== Polar metabolites in cerebrospinal fluid of euploid humans (positive-ion LC-MS) ==

Cerebrospinal fluid was collected from people without trisomy 21, who served as controls in a study of metabolism in Down syndrome. Metabolites were extracted with cold methanol, acetonitrile and water and profiled by reversed-phase liquid chromatography coupled to high-resolution mass spectrometry in positive ion mode. Values are relative signal intensities, not absolute concentrations.

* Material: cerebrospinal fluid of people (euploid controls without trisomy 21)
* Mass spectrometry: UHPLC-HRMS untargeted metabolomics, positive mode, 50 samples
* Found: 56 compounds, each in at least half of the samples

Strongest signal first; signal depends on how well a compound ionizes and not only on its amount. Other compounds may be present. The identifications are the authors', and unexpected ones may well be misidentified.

1. Creatinine
2. Creatine
3. Glutamine
4. Choline
5. Valine
6. Leucine
7. Carnitine
8. CAR 2:0
9. Tryptophan
10. 5-Oxoproline
11. Phenylalanine
12. Ascorbic acid
13. Lysine
14. Tyrosine
15. Alanine
16. Arginine
17. Methionine
18. Threonine
19. Hypoxanthine
20. Picolinic acid
21. trans-4-Hydroxyproline
22. Proline
23. Dimethylglycine
24. 5,6-Dihydrothymine
25. Histidine
26. Glutamic acid
27. CAR 3:0
28. Spermidine
29. Acetylcholine
30. 4-Acetamidobutanoic acid
31. CAR 4:0
32. Serotonin
33. Ornithine
34. Anthranilic acid
35. Pyridoxamine 5'-phosphate
36. CAR 4:0;OH
37. N6-Methyllysine
38. Kynurenine
39. Serine
40. Citrulline
41. Xanthine
42. Methionine sulfoxide
43. N-Acetylornithine
44. 6-Pyruvoyltetrahydropterin
45. CAR 6:0
46. Asparagine
47. gamma-Glutamylglutamine
48. 10-Hydroxydecanoic acid  found in 48 of 50
49. gamma-Glutamylalanine
50. Taurine
51. Formylkynurenine
52. 8-Methoxykynurenic acid
53. Homocysteine
54. 2',3'-Cyclic CMP
55. Cystine
56. 2-Oxoarginine

Creatinine, creatine, glutamine and choline lead the list, with free amino acids and carnitine close behind, as expected for a low-protein, low-lipid fluid. Tryptophan and several of its breakdown products, including kynurenine, picolinic acid and serotonin, are detected at lower levels.